## TRIM72, RNA-binding protein FUS, Macaca mulatta

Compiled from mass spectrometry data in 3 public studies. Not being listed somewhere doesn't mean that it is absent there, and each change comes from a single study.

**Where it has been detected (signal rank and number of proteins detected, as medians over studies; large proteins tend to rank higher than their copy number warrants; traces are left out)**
thymus; no. 230 of 6800 (1 study)
spleen; no. 350 of 6400 (1 study)
fallopian tube; no. 360 of 6400 (1 study)
ovary; no. 310 of 4400 (1 study)
adrenal gland; no. 560 of 7100 (1 study)
stomach; no. 550 of 6600 (1 study)
thyroid gland; no. 490 of 5000 (1 study)
cecum; no. 630 of 6500 (1 study)
skin of back; no. 590 of 5300 (1 study)
ileocecum; no. 640 of 5300 (1 study)
duodenum; no. 690 of 5900 (1 study)
pituitary gland; no. 770 of 7200 (1 study)
uterus; no. 680 of 4800 (1 study)
lung; no. 780 of 6200 (1 study)
facial skin; no. 650 of 3400 (1 study)
kidney; no. 860 of 5900 (1 study)
pancreas; no. 830 of 5300 (1 study)
hippocampus; no. 950 of 5800 (1 study)
carotid artery; no. 840 of 4500 (1 study)
aortic arch; no. 870 of 4800 (1 study)
supramarginal gyrus; no. 1000 of 6200 (1 study)
hypothalamus; no. 1000 of 6100 (1 study)
frontal pole; no. 1100 of 6000 (1 study)
femoral vein; no. 1100 of 3300 (1 study)
superior temporal gyrus; no. 1500 of 6000 (1 study)
primary visual cortex; no. 740 of 1200 (1 study)
femoral artery; no. 1300 of 3500 (1 study)
liver; no. 1800 of 4900 (1 study)
heart; no. 1600 of 3300 (1 study)

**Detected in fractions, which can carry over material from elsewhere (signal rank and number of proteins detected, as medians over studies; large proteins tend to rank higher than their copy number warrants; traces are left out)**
prefrontal cortex, heat-stable fraction; no. 83 of 1200 (1 study)